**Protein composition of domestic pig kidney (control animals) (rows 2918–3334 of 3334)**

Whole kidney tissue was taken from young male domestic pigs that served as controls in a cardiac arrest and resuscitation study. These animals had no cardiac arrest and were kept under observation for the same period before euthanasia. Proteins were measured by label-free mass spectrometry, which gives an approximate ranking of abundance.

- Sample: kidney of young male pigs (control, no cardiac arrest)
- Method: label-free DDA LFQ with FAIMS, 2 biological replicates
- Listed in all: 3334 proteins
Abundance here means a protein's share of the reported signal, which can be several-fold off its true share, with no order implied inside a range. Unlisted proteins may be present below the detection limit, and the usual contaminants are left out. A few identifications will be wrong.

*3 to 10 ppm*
gene,description
A0A287BMV8,Pyrin domain-containing protein
AASDHPPT,4-phosphopantetheinyl transferase
ABCD4,ATP binding cassette subfamily D member 4
ABI1,Abl interactor 1
ACAP2,"ArfGAP with coiled-coil, ankyrin repeat and PH domains 2"
ACTN2,Actinin alpha 2
ADA,Adenosine deaminase
ADCK5,AarF domain containing kinase 5
ADGRE5,Adhesion G protein-coupled receptor E5
ALS2,Alsin Rho guanine nucleotide exchange factor ALS2
AMPD3,AMP deaminase
ANO10,Anoctamin
AP1M2,AP-1 complex subunit mu-2
ARAP1,"ArfGAP with RhoGAP domain, ankyrin repeat and PH domain 1"
ARHGAP10,Rho GTPase-activating protein 10
ARHGAP17,Rho GTPase activating protein 17
ARHGAP24,Rho GTPase activating protein 24
ARHGEF1,Rho guanine nucleotide exchange factor 1
ARHGEF12,Rho guanine nucleotide exchange factor 12
ARHGEF18,Uncharacterized protein
ARHGEF2,Rho guanine nucleotide exchange factor 2
ARMT1,Sugar phosphate phosphatase
ASPN,Asporin
ATG3,Autophagy related 3
BABAM2,BRISC and BRCA1-A complex member 2
BAG1,BAG family molecular chaperone regulator 1
BOLA2B,BolA-like protein 2
BRWD1,Proteasome assembly chaperone 1
C2CD5,C2 calcium dependent domain containing 5
C7,Complement component C7
CAD,CAD protein
CAMSAP3,Calmodulin regulated spectrin associated protein family member 3
CBWD1,cobW domain-containing protein
CC2D1B,Coiled-coil and C2 domain containing 1B
CCDC124,Coiled-coil domain containing 124
CDK11B,Protein kinase domain-containing protein
CDKN2AIP,CDKN2A-interacting protein isoform 1
CFAP20,Cilia-and flagella-associated protein 20
CFI,Uncharacterized protein
CFP,Complement factor properdin
CGN,Cingulin
CIAO1,Probable cytosolic iron-sulfur protein assembly protein CIAO1
CLASP2,Cytoplasmic linker associated protein 2
CLIC2,Chloride intracellular channel protein
CMTM6,CKLF like MARVEL transmembrane domain containing 6
CNOT3,CCR4-NOT transcription complex subunit 3
COG1,Conserved oligomeric Golgi complex subunit 1
COG3,Component of oligomeric Golgi complex 3
COPS8,COP9 signalosome subunit 8
COX7B,Uncharacterized protein
COX7C,"Cytochrome c oxidase subunit 7C, mitochondrial"
CPSF3,Cleavage and polyadenylation specific factor 3
CRKL,"CRK like proto-oncogene, adaptor protein"
CST3,Cystatin C
CSTF3,Cleavage stimulation factor subunit 3
CTDP1,RNA polymerase II subunit A C-terminal domain phosphatase
CXADR,CXADR Ig-like cell adhesion molecule
CYBC1,Essential for reactive oxygen species protein
CYGB,Cytoglobin
DAB1,DAB adaptor protein 1
DAD1,Dolichyl-diphosphooligosaccharide--protein glycosyltransferase subunit DAD1
DCLK2,Doublecortin like kinase 2
DDHD2,DDHD domain containing 2
DDX18,RNA helicase
DOCK8,Dedicator of cytokinesis 8
DOCK9,Dedicator of cytokinesis 9
DPP9,Dipeptidyl peptidase 9
DTD1,D-aminoacyl-tRNA deacylase
EEF1E1,GST C-terminal domain-containing protein
EFL1,Elongation factor like GTPase 1
EFR3A,EFR3 homolog A
EGLN1,Egl-9 family hypoxia inducible factor 1
EIF4E2,Eukaryotic translation initiation factor 4E family member 2
EIF4G3,Eukaryotic translation initiation factor 4 gamma 3
ELP2,Elongator complex protein 2
EMCN,Endomucin
ENG,Endoglin
ENPP4,AP3A hydrolase
EVI5L,Ecotropic viral integration site 5 like
EXOC3L2,Exocyst complex component 3 like 2
FAM169A,Family with sequence similarity 169 member A
FAM83G,Family with sequence similarity 83 member G
FAM91A1,Family with sequence similarity 91 member A1
FAM98C,Family with sequence similarity 98 member C
FERMT3,Fermitin family member 3
FHIT,HIT domain-containing protein
FMOD,Fibromodulin
FOCAD,Focadhesin
FRAS1,Fraser extracellular matrix complex subunit 1
FTO,Alpha-ketoglutarate-dependent dioxygenase FTO
GABPA,Uncharacterized protein
GBA1,Lysosomal acid glucosylceramidase
GIT1,GIT ArfGAP 1
GIT2,GIT ArfGAP 2
GLIPR2,GLI pathogenesis related 2
GLUL,Glutamine synthetase
GRIPAP1,GRIP1 associated protein 1
GTPBP1,GTP-binding protein 1
H6PD,Hexose-6-phosphate dehydrogenase/glucose 1-dehydrogenase
HEATR5B,HEAT repeat containing 5B
HIP1,Huntingtin interacting protein 1
HNRNPLL,Heterogeneous nuclear ribonucleoprotein L like
HPF1,Uncharacterized protein
HSPBP1,HSPA (Hsp70) binding protein 1
I3LFU3,RING-type domain-containing protein
IDI1,Isopentenyl-diphosphate Delta-isomerase
IPO11,Importin 11
IPO8,Importin 8
IPO9,Importin 9
IRAK4,Interleukin-1 receptor-associated kinase 4
ISYNA1,Inositol-3-phosphate synthase 1
ITGA10,Integrin subunit alpha 10
ITGA8,Integrin subunit alpha 8
ITGB2,Integrin beta-2
ITGB5,Integrin beta
KANK2,KN motif and ankyrin repeat domains 2
KCNJ15,Potassium inwardly rectifying channel subfamily J member 15
KCP,Kielin cysteine rich BMP regulator
KLHDC7A,Kelch domain containing 7A
LAMA2,Uncharacterized protein
LAMTOR4,Late endosomal/lysosomal adaptor and MAPK and MTOR activator 4
LEMD3,LEM domain containing 3
LGALSL,Galectin
LNPK,Endoplasmic reticulum junction formation protein lunapark
LOC100517166,Transmembrane protein 14C
LOC100623656,Sulfotransferase
LOC102167410,5-formyltetrahydrofolate cyclo-ligase
LOC102167522,Uncharacterized protein
LOC110257570,TRPM8 channel-associated factor 2 isoform X1
LRRC40,Uncharacterized protein
LRRC57,Leucine-rich repeat-containing protein 57
LSM7,"LSM7 homolog, U6 small nuclear RNA and mRNA degradation associated"
MAN1A2,"alpha-1,2-Mannosidase"
MAN1C1,"alpha-1,2-Mannosidase"
MAP1S,Microtubule associated protein 1S
MAPK9,Stress-activated protein kinase JNK
MARCKSL1,MARCKS like 1
MARK2,Non-specific serine/threonine protein kinase
MARS2,"Methionine--tRNA ligase, mitochondrial"
MEAK7,"MTOR associated protein, eak-7 homolog"
METTL1,tRNA (guanine-N(7)-)-methyltransferase
MFSD1,Major facilitator superfamily domain containing 1
MICU2,Mitochondrial calcium uptake 2
MIF,Macrophage migration inhibitory factor
MIOS,Meiosis regulator for oocyte development
MOCS3,Adenylyltransferase and sulfurtransferase MOCS3
MOSPD2,Motile sperm domain containing 2
MRPL37,"39S ribosomal protein L37, mitochondrial"
MRPL44,"39S ribosomal protein L44, mitochondrial"
MRPL47,Mitochondrial ribosomal protein L47
MRPL48,Mitochondrial ribosomal protein L48
MRPS15,"28S ribosomal protein S15, mitochondrial"
MRPS30,"39S ribosomal protein S30, mitochondrial"
MRRF,Mitochondrial ribosome recycling factor
MSH4,Uncharacterized protein
MTMR1,"Phosphatidylinositol-3,5-bisphosphate 3-phosphatase"
MTMR6,Phosphatidylinositol-3-phosphate phosphatase
MTMR7,Phosphatidylinositol-3-phosphate phosphatase
MUC1,"Mucin 1, cell surface associated"
MYO19,Myosin XIX
MYORG,Uncharacterized protein
NAA50,N-acetyltransferase domain-containing protein
NADK2,"NAD kinase 2, mitochondrial"
NARS2,AA_TRNA_LIGASE_II domain-containing protein
NCKIPSD,NCK interacting protein with SH3 domain
NCOA5,Nuclear receptor coactivator 5
NECTIN2,Nectin cell adhesion molecule 2
NGLY1,N-glycanase 1
NRM,Nurim
NRP1,Neuropilin
NT5C3A,5-nucleotidase
NT5C3B,5-nucleotidase
NUDCD3,NudC domain containing 3
NUDT6,Nudix hydrolase 6
NUP160,Nucleoporin 160
NUP50,Nucleoporin 50
NUP85,Nuclear pore complex protein Nup85
OARD1,O-acetyl-ADP-ribose deacetylase 1
ODR4,Protein odr-4 homolog
OGFOD3,2-oxoglutarate and iron dependent oxygenase domain containing 3
OS9,OS9 endoplasmic reticulum lectin
OSBPL9,Oxysterol-binding protein
PAAF1,Uncharacterized protein
PABPN1,RRM domain-containing protein
PAFAH1B3,Platelet activating factor acetylhydrolase 1b catalytic subunit 3
PAM16,Uncharacterized protein
PAWR,Pro-apoptotic WT1 regulator
PBXIP1,Pre-B-cell leukemia transcription factor-interacting protein 1 isoform 1
PCMT1,Protein-L-isoaspartate(D-aspartate) O-methyltransferase
PCTP,START domain-containing protein
PDCD11,Programmed cell death 11
PDE12,"2,5-phosphodiesterase 12 isoform 1"
PDXP,Pyridoxal phosphatase
PES1,Pescadillo homolog
PEX16,Peroxisomal membrane protein PEX16
PGGHG,Protein-glucosylgalactosylhydroxylysine glucosidase
PHLDB1,Pleckstrin homology like domain family B member 1
PIGR,Polymeric immunoglobulin receptor
PIN4,Peptidyl-prolyl cis-trans isomerase
PIP5K1C,Phosphatidylinositol-4-phosphate 5-kinase type 1 gamma
PLEKHA6,Pleckstrin homology domain containing A6
PLXNB1,Plexin B1
PNPLA7,Patatin like phospholipase domain containing 7
PPIC,Peptidyl-prolyl cis-trans isomerase
PPM1L,"Protein phosphatase, Mg2+/Mn2+ dependent 1L"
PPP4R3A,Protein phosphatase 4 regulatory subunit 3A
PREB,Prolactin regulatory element binding
PRKAA2,5'-AMP-activated protein kinase catalytic subunit alpha-2
PRKCI,Protein kinase C iota type
PRPF4,Pre-mRNA processing factor 4
PRRC2C,Proline rich coiled-coil 2C
PSEN1,Presenilin
PSME4,Proteasome activator subunit 4
PTGIS,Hydroperoxy icosatetraenoate dehydratase
PTPRC,Protein-tyrosine-phosphatase
PTPRJ,Protein-tyrosine-phosphatase
PTPRK,Protein-tyrosine-phosphatase
PUS10,tRNA pseudouridine(55) synthase
PXDN,Peroxidase
PZP,Uncharacterized protein
QRSL1,"Glutamyl-tRNA(Gln) amidotransferase subunit A, mitochondrial"
QSOX1,Sulfhydryl oxidase
QTRT2,Queuine tRNA-ribosyltransferase accessory subunit 2
RAB13,"RAB13, member RAS oncogene family"
RAB43,"RAB43, member RAS oncogene family"
RALBP1,RalA binding protein 1
RARRES2,Chemerin
RBM10,RNA binding motif protein 10
RBM17,Splicing factor 45
RBM22,Pre-mRNA-splicing factor RBM22
RBM25,Uncharacterized protein
RDH10,NADP-retinol dehydrogenase
RFC5,Replication factor C subunit 5
ROGDI,Protein rogdi homolog
RPE,Ribulose-phosphate 3-epimerase
RPIA,Ribose-5-phosphate isomerase
RPLP2,Large ribosomal subunit protein P2
S100A9,S100 calcium binding protein A9
SAFB2,Scaffold attachment factor B2
SART1,"Spliceosome associated factor 1, recruiter of U4/U6.U5 tri-snRNP"
SCAF4,SR-related CTD associated factor 4
SCRN1,Secernin 1
SESN2,Sestrin 2
SH3BGRL,SH3 domain-binding glutamic acid-rich-like protein
SH3TC1,SH3 domain-containing protein
SHOC2,Leucine-rich repeat protein SHOC-2
SLC1A1,Amino acid transporter
SLC22A18,Solute carrier family 22 member 18
SLC25A51,Solute carrier family 25 member 51
SLC27A3,Long-chain fatty acid transport protein 3 isoform 1
SLC44A1,Choline transporter-like protein
SLC44A4,Choline transporter-like protein 4
SLC6A20,Transporter
SMARCD2,SWIB/MDM2 domain-containing protein
SMIM1,Uncharacterized protein
SNAP29,Synaptosome associated protein 29
SORT1,Sortilin 1
SPART,Spartin
SQSTM1,Sequestosome 1
SSH3,Slingshot protein phosphatase 3
SSR3,Signal sequence receptor subunit gamma
STARD3NL,STARD3 N-terminal like
STAT2,Signal transducer and activator of transcription 2
STAT5A,Signal transducer and activator of transcription 5A
STAT6,Signal transducer and activator of transcription
STBD1,CBM20 domain-containing protein
STRN3,Striatin 3
SUGP2,SURP and G-patch domain containing 2
SUMF1,Sulfatase modifying factor 1
SUPT6H,Transcription elongation factor spt6
SYAP1,Synapse-associated protein 1
SYMPK,Symplekin
TACC1,TACC_C domain-containing protein
TBC1D12,TBC1 domain family member 12
TBC1D22B,TBC1 domain family member 22B
TBC1D24,TBC1 domain family member 24
TBC1D5,TBC1 domain family member 5
TBC1D9B,TBC1 domain family member 9B
TIMM29,Mitochondrial import inner membrane translocase subunit Tim29
TMEM65,Transmembrane protein 65
TNC,Tenascin
TNNC2,"Troponin C, skeletal muscle"
TNS2,Tensin 2
TOR1A,Torsin
TRIP12,E3 ubiquitin-protein ligase TRIP12
TRMT10C,Mitochondrial ribonuclease P protein 1
TRMT112,Multifunctional methyltransferase subunit TRM112-like protein
TRMT1L,TRMT1-like protein
TRNT1,tRNA nucleotidyl transferase 1
TSC1,Uncharacterized protein
TTC39B,Tetratricopeptide repeat protein 39B
TUBGCP3,Gamma-tubulin complex component
U2SURP,U2 snRNP associated SURP domain containing
UBE3C,HECT-type E3 ubiquitin transferase
UCHL3,Ubiquitin carboxyl-terminal hydrolase isozyme L3
USP11,Ubiquitin carboxyl-terminal hydrolase
VCAM1,Vascular cell adhesion molecule 1
VPS28,Vacuolar protein sorting-associated protein 28 homolog
VPS41,Vacuolar protein sorting-associated protein 41 homolog
VPS45,Vacuolar protein sorting 45 homolog
VTA1,Vesicle trafficking 1
WBP11,Uncharacterized protein
WDR11,WD repeat domain 11
WDR5,WD repeat domain 5
WDR7,WD repeat domain 7
WDR81,WD repeat domain 81
WDR91,WD repeat-containing protein 91
WIPI1,"WD repeat domain, phosphoinositide interacting 1"
WNK1,Serine/threonine-protein kinase WNK1
XPNPEP3,Putative Xaa-Pro aminopeptidase 3 isoform 1
XPOT,Exportin-T
ZBTB8OS,Protein archease
ZHX3,Zinc fingers and homeoboxes 3
ZW10,Zw10 kinetochore protein
ZYX,Zyxin

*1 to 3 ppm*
gene,protein_name
ADO,2-aminoethanethiol (Cysteamine) dioxygenase
AIP,AH receptor-interacting protein
BBS4,RBR-type E3 ubiquitin transferase
BCCIP,BRCA2 and CDKN1A-interacting protein
BROX,BRO1 domain- and CAAX motif-containing protein
C6H19orf12,Chromosome 6 C19orf12 homolog
CASP8,Caspase 8
CLEC18C,Uncharacterized protein
COG7,Component of oligomeric Golgi complex 7
COL5A2,Collagen type V alpha 2 chain
COPS7B,COP9 signalosome subunit 7B
CPSF2,Cleavage and polyadenylation specificity factor subunit 2
CROCC,"Ciliary rootlet coiled-coil, rootletin"
DNAAF5,Dynein axonemal assembly factor 5
DOCK7,Dedicator of cytokinesis 7
ENTPD8,Ectonucleoside triphosphate diphosphohydrolase 8
F13A1,Coagulation factor XIII A chain
FES,Tyrosine-protein kinase
GGA2,"Golgi associated, gamma adaptin ear containing, ARF binding protein 2"
GGCX,Gamma-glutamyl carboxylase
GOLPH3L,Golgi phosphoprotein 3 like
HCLS1,Hematopoietic cell-specific Lyn substrate 1
HEATR1,HEAT repeat-containing protein 1
HSD11B1,Hydroxysteroid 11-beta dehydrogenase 1
IPO4,Importin 4
ISCU,Iron-sulfur cluster assembly enzyme
ITPR1,"Inositol 1,4,5-trisphosphate receptor"
KLC1,Kinesin light chain
KPNA2,Importin subunit alpha
LOC102161784,GB1/RHD3-type G domain-containing protein
LOC110255360,VLIG-type G domain-containing protein
LOC110258323,Protein S100
LTN1,E3 ubiquitin-protein ligase listerin
LZTFL1,Leucine zipper transcription factor-like protein 1
MAD1L1,Mitotic arrest deficient 1 like 1
MAP3K5,Mitogen-activated protein kinase kinase kinase
MEMO1,Mediator of ErbB2-driven cell motility 1
MINDY1,Ubiquitin carboxyl-terminal hydrolase
MRPL13,Mitochondrial ribosomal protein L13
MRPS5,Mitochondrial ribosomal protein S5
MTUS1,Uncharacterized protein
MYH13,Myosin heavy chain 13
NAALADL2,N-acetylated alpha-linked acidic dipeptidase like 2
NEIL1,DNA-(apurinic or apyrimidinic site) lyase
NUDT2,Bis(5'-nucleosyl)-tetraphosphatase [asymmetrical]
NUDT4,Nudix hydrolase domain-containing protein
OGT,UDP-N-acetylglucosamine--peptide N-acetylglucosaminyltransferase 110 kDa subunit
PATL1,"PAT1 homolog 1, processing body mRNA decay factor"
PCID2,CSN12-like protein
PDCD5,Programmed cell death 5
PDE1A,Phosphodiesterase
PDK1,Protein-serine/threonine kinase
PIK3R1,Phosphatidylinositol 3-kinase 85 kDa regulatory subunit alpha
PLIN5,Perilipin 5
POGLUT1,Protein O-glucosyltransferase 1
POLB,DNA polymerase
POLG2,"DNA polymerase subunit gamma-2, mitochondrial"
PPM1H,Protein phosphatase 1H
PPP4R1,Protein phosphatase 4 regulatory subunit 1
PRKDC,DNA-dependent protein kinase catalytic subunit
PRKN,Uncharacterized protein
PTPN1,Tyrosine-protein phosphatase non-receptor type
RABEP2,Rab GTPase-binding effector protein 2
RDH5,Retinol dehydrogenase 5
RETREG3,Reticulophagy regulator 3
RNF123,Ring finger protein 123
RRP12,Ribosomal RNA processing 12 homolog
SLC16A2,Solute carrier family 16 member 2
SLC29A1,Uncharacterized protein
SLMAP,Sarcolemma associated protein
SMPD4,Sphingomyelin phosphodiesterase 4
SMTNL2,Smoothelin like 2
SMYD5,Histone-lysine N-trimethyltransferase SMYD5
SREK1,Splicing regulatory glutamic acid and lysine rich protein 1
STK10,Non-specific serine/threonine protein kinase
STX18,Syntaxin-18
STX6,Syntaxin 6
TAB1,PPM-type phosphatase domain-containing protein
TBK1,TANK binding kinase 1
TMEM120A,Transmembrane protein 120A isoform 1
TMEM63A,Transmembrane protein 63A
TRAPPC6B,Trafficking protein particle complex 6B
UAP1,UDP-N-acetylglucosamine pyrophosphorylase 1
UBE3B,HECT-type E3 ubiquitin transferase
WDR36,WD repeat domain 36
ZC3H18,Zinc finger CCCH-type containing 18
ZDHHC13,Palmitoyltransferase
ZFYVE16,Zinc finger FYVE domain-containing protein 16

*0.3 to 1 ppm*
gene,protein_name
ARMC8,Armadillo repeat-containing protein 8
ATP9A,Phospholipid-transporting ATPase
FRYL,FRY like transcription coactivator
ILKAP,ILK associated serine/threonine phosphatase
KTI12,Protein KTI12 homolog
LIG3,DNA ligase
MPDZ,Multiple PDZ domain crumbs cell polarity complex component
OPTN,Optineurin
POLRMT,DNA-directed RNA polymerase
PTMA,Uncharacterized protein
TMEM47,Transmembrane protein 47
TRAPPC10,Trafficking protein particle complex subunit 10 isoform a
UTP14A,Uncharacterized protein
WDFY3,WD repeat and FYVE domain containing 3